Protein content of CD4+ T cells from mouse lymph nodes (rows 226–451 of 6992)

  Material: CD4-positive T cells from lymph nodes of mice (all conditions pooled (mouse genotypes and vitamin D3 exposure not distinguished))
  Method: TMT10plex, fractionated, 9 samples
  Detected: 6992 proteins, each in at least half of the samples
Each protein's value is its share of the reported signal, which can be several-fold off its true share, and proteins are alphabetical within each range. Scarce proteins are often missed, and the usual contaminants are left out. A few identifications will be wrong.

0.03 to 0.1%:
ATP-binding cassette sub-family E member 1 (Abce1); ATP-binding cassette sub-family F member 1 (Abcf1); Acetyl-CoA carboxylase 1 (Acaca); Apoptotic chromatin condensation inducer in the nucleus (Acin1); Aconitate hydratase, mitochondrial (Aco2); Actin-related protein 2 (Actr2); Actin-related protein 3 (Actr3); Adenosine kinase (Adk); Adenylate kinase 2, mitochondrial (Ak2); Acidic leucine-rich nuclear phosphoprotein 32 family member A (Anp32a); AP-1 complex subunit beta-1 (Ap1b1); Rho GDP-dissociation inhibitor 1 (Arhgdia); Actin-related protein 2/3 complex subunit 1B (Arpc1b); Actin-related protein 2/3 complex subunit 2 (Arpc2); Argininosuccinate synthase (Ass1); Sarcoplasmic/endoplasmic reticulum calcium ATPase 2 (Atp2a2); Transcriptional regulator ATRX (Atrx); Dual E2 ubiquitin-conjugating enzyme/E3 ubiquitin-protein ligase BIRC6 (Birc6); eIF5-mimic protein 2 (Bzw1); Calcyclin-binding protein (Cacybp); F-actin-capping protein subunit beta (Capzb); Cysteine--tRNA ligase, cytoplasmic (Cars1); Cell division cycle and apoptosis regulator protein 1 (Ccar1); Hsp90 co-chaperone Cdc37 (Cdc37); Cell division cycle 5-like protein (Cdc5l); Protein CDV3 (Cdv3); CCR4-NOT transcription complex subunit 1 (Cnot1); Coatomer subunit beta (Copb1).
Coatomer subunit beta' (Copb2); Cold shock domain-containing protein E1 (Csde1); Exportin-2 (Cse1l); ATP-dependent RNA helicase DDX1 (Ddx1); ATP-dependent RNA helicase DDX19A (Ddx19a); Probable ATP-dependent RNA helicase DDX23 (Ddx23); ATP-dependent RNA helicase DDX39A (Ddx39a); Protein DEK (Dek); ATP-dependent RNA helicase DHX15 (Dhx15); Protein diaphanous homolog 1 (Diaph1); Dedicator of cytokinesis protein 11 (Dock11); Dedicator of cytokinesis protein 8 (Dock8); Dihydropyrimidinase-related protein 2 (Dpysl2); Proteasome adapter and scaffold protein ECM29 (Ecpas); 116 kDa U5 small nuclear ribonucleoprotein component (Eftud2); Eukaryotic translation initiation factor 2 subunit 1 (Eif2s1); Eukaryotic translation initiation factor 2 subunit 3, X-linked (Eif2s3x/Eif2s3y); Eukaryotic translation initiation factor 3 subunit B (Eif3b); Eukaryotic translation initiation factor 5 (Eif5); Endoplasmic reticulum aminopeptidase 1 (Erap1); Ezrin (Ezr); Phenylalanine--tRNA ligase beta subunit (Farsb); Fermitin family homolog 3 (Fermt3); Formin-like protein 1 (Fmnl1); Far upstream element-binding protein 1 (Fubp1); RNA-binding protein FUS (Fus); Glycine--tRNA ligase (Gars1); Glutamate dehydrogenase 1, mitochondrial (Glud1).
GMP synthase [glutamine-hydrolyzing] (Gmps); Guanine nucleotide-binding protein G(i) subunit alpha-2 (Gnai2); Aspartate aminotransferase, cytoplasmic (Got1); Eukaryotic peptide chain release factor GTP-binding subunit ERF3A (Gspt1); General transcription factor II-I (Gtf2i); Histone H1.5 (H1-5); Trifunctional enzyme subunit alpha, mitochondrial (Hadha); Trifunctional enzyme subunit beta, mitochondrial (Hadhb); Histidine--tRNA ligase, cytoplasmic (Hars1); Host cell factor 1 (Hcfc1); Hematopoietic lineage cell-specific protein (Hcls1); Histone deacetylase 1 (Hdac1); HEAT repeat-containing protein 1 (Heatr1); Heterogeneous nuclear ribonucleoprotein A0 (Hnrnpa0); Heterogeneous nuclear ribonucleoprotein D0 (Hnrnpd); Heterogeneous nuclear ribonucleoprotein F (Hnrnpf); Heterogeneous nuclear ribonucleoprotein H (Hnrnph1); Heterochromatin protein 1-binding protein 3 (Hp1bp3); 10 kDa heat shock protein, mitochondrial (Hspe1); Heat shock protein 105 kDa (Hsph1); E3 ubiquitin-protein ligase HUWE1 (Huwe1); Hypoxia up-regulated protein 1 (Hyou1); GTP-binding protein (Ifi47); Interleukin enhancer-binding factor 3 (Ilf3); Inosine-5'-monophosphate dehydrogenase 2 (Impdh2); Importin-5 (Ipo5); Integrin beta-2 (Itgb2); Lysine--tRNA ligase (Kars1).
Far upstream element-binding protein 2 (Khsrp); Kinesin-like protein KIF11 (Kif11); Kinesin-like protein KIF15 (Kif15); Chromosome-associated kinesin KIF4 (Kif4); Kinesin-1 heavy chain (Kif5b); Importin subunit beta-1 (Kpnb1); La-related protein 1 (Larp1); Leukotriene A-4 hydrolase (Lta4h); Cell growth-regulating nucleolar protein (Lyar); Core histone macro-H2A.1 (Macroh2a1); Microtubule-associated protein 4 (Map4); DNA replication licensing factor MCM2 (Mcm2); DNA replication licensing factor MCM4 (Mcm4); DNA replication licensing factor MCM7 (Mcm7); Malate dehydrogenase, cytoplasmic (Mdh1); DNA mismatch repair protein Msh2 (Msh2); DNA mismatch repair protein Msh6 (Msh6); Metastasis-associated protein MTA2 (Mta2); Exosome RNA helicase MTR4 (Mtrex); E3 ubiquitin-protein ligase MYCBP2 (Mycbp2); Unconventional myosin-Ig (Myo1g); RNA cytidine acetyltransferase (Nat10); Nipped-B-like protein (Nipbl); Nucleolar protein 56 (Nop56); Nucleolar protein 58 (Nop58); Puromycin-sensitive aminopeptidase (Npepps); RNA cytosine C(5)-methyltransferase NSUN2 (Nsun2); Nuclear pore complex protein Nup133 (Nup133).
Nuclear pore complex protein Nup153 (Nup153); Nucleoporin 205 (Nup205); Nuclear pore membrane glycoprotein 210 (Nup210); Nuclear pore complex protein Nup93 (Nup93); Nuclear pore complex protein Nup98-Nup96 (Nup98); UDP-N-acetylglucosamine--peptide N-acetylglucosaminyltransferase 110 kDa subunit (Ogt); Obg-like ATPase 1 (Ola1); Platelet-activating factor acetylhydrolase IB subunit beta (Pafah1b1); Serine/threonine-protein kinase PAK 2 (Pak2); Poly [ADP-ribose] polymerase 1 (Parp1); Poly(rC)-binding protein 1 (Pcbp1); Programmed cell death 6-interacting protein (Pdcd6ip); Protein disulfide-isomerase A6 (Pdia6); Sister chromatid cohesion protein PDS5 homolog A (Pds5a); Sister chromatid cohesion protein PDS5 homolog B (Pds5b); Phosphoribosylformylglycinamidine synthase (Pfas); ATP-dependent 6-phosphofructokinase, liver type (Pfkl); 6-phosphogluconate dehydrogenase, decarboxylating (Pgd); Phosphoglucomutase-1 (Pgm1); Prohibitin-2 (Phb2); D-3-phosphoglycerate dehydrogenase (Phgdh); Presequence protease, mitochondrial (Pitrm1); DNA-directed RNA polymerase II subunit RPB2 (Polr2b); Inorganic pyrophosphatase (Ppa1); Peptidyl-prolyl cis-trans isomerase B (Ppib); Peptidyl-prolyl cis-trans isomerase D (Ppid); Protein arginine N-methyltransferase 1 (Prmt1); Pre-mRNA-processing factor 6 (Prpf6).
Phosphoserine aminotransferase (Psat1); PC4 and SFRS1-interacting protein (Psip1); Proteasome subunit alpha type-1 (Psma1); Proteasome subunit alpha type-5 (Psma5); 26S proteasome regulatory subunit 4 (Psmc1); 26S proteasome regulatory subunit 7 (Psmc2); 26S proteasome regulatory subunit 6A (Psmc3); 26S proteasome non-ATPase regulatory subunit 1 (Psmd1); 26S proteasome non-ATPase regulatory subunit 13 (Psmd13); 26S proteasome non-ATPase regulatory subunit 3 (Psmd3); Polypyrimidine tract-binding protein 1 (Ptbp1); Poly(U)-binding-splicing factor PUF60 (Puf60); Glutamine--tRNA ligase (Qars1); GTP-binding nuclear protein Ran (Ran/Rasl2-9); E3 ubiquitin-protein ligase RBBP6 (Rbbp6); RNA binding motif protein, X-linked-like-1 (Rbmxl1); Radixin (Rdx); Replication protein A 70 kDa DNA-binding subunit (Rpa1); Large ribosomal subunit protein uL16 (Rpl10/Rpl10l); Large ribosomal subunit protein uL1 (Rpl10a); Large ribosomal subunit protein uL5 (Rpl11); Large ribosomal subunit protein eL13 (Rpl13); Large ribosomal subunit protein uL13 (Rpl13a); Large ribosomal subunit protein eL14 (Rpl14); Large ribosomal subunit protein eL15 (Rpl15); Large ribosomal subunit protein uL22 (Rpl17); Large ribosomal subunit protein eL20 (Rpl18a); Large ribosomal subunit protein uL14 (Rpl23).
Large ribosomal subunit protein eL24 (Rpl24); Large ribosomal subunit protein uL24 (Rpl26); Large ribosomal subunit protein eL28 (Rpl28); Large ribosomal subunit protein eL30 (Rpl30); Large ribosomal subunit protein eL32 (Rpl32); Large ribosomal subunit protein eL34 (Rpl34); Large ribosomal subunit protein uL2 (Rpl8); Large ribosomal subunit protein uL10 (Rplp0); Small ribosomal subunit protein eS10 (Rps10); Small ribosomal subunit protein uS17 (Rps11); Small ribosomal subunit protein uS9 (Rps16); Small ribosomal subunit protein uS13 (Rps18); Small ribosomal subunit protein eS6 (Rps6); Small ribosomal subunit protein eS7 (Rps7); Small ribosomal subunit protein eS8 (Rps8); Small ribosomal subunit protein uS4 (Rps9); RuvB-like 1 (Ruvbl1); RuvB-like 2 (Ruvbl2); SUMO-activating enzyme subunit 1 (Sae1); Serine--tRNA ligase, cytoplasmic (Sars1); DNA-binding protein SATB1 (Satb1); Succinate dehydrogenase [ubiquinone] flavoprotein subunit, mitochondrial (Sdha); Septin-7 (Septin7); Septin-9 (Septin9); Splicing factor 3A subunit 1 (Sf3a1); Splicing factor 3B subunit 2 (Sf3b2); SH3 domain-containing kinase-binding protein 1 (Sh3kbp1); Solute carrier family 25 member 3 (Slc25a3).
Amino acid transporter heavy chain SLC3A2 (Slc3a2); SAFB-like transcription modulator (Sltm); SWI/SNF-related matrix-associated actin-dependent regulator of chromatin subfamily A member 4 (Smarca4); SWI/SNF complex subunit SMARCC2 (Smarcc2); Protein SON (Son); Signal recognition particle subunit SRP72 (Srp72); Serine/arginine-rich splicing factor 1 (Srsf1); FACT complex subunit SSRP1 (Ssrp1); Signal transducer and activator of transcription 5A (Stat5a); Transaldolase (Taldo1); Threonine--tRNA ligase 1, cytoplasmic (Tars1); Testin (Tes); Transferrin receptor protein 1 (Tfrc); Thimet oligopeptidase (Thop1); Lamina-associated polypeptide 2, isoforms alpha/zeta (Tmpo); Mitochondrial import receptor subunit TOM70 (Tomm70); Heat shock protein 75 kDa, mitochondrial (Trap1); Transcription intermediary factor 1-beta (Trim28); Elongation factor Tu, mitochondrial (Tufm); Thioredoxin (Txn); U2 snRNP-associated SURP motif-containing protein (U2surp); Nucleolar transcription factor 1 (Ubtf); UDP-glucose:glycoprotein glucosyltransferase 1 (Uggt1); Regulator of nonsense transcripts 1 (Upf1); Ubiquitin carboxyl-terminal hydrolase 7 (Usp7); Small subunit processome component 20 homolog (Utp20); Proto-oncogene vav (Vav1); Non-selective voltage-gated ion channel VDAC2 (Vdac2).
Exportin-1 (Xpo1); 5'-3' exoribonuclease 2 (Xrn2).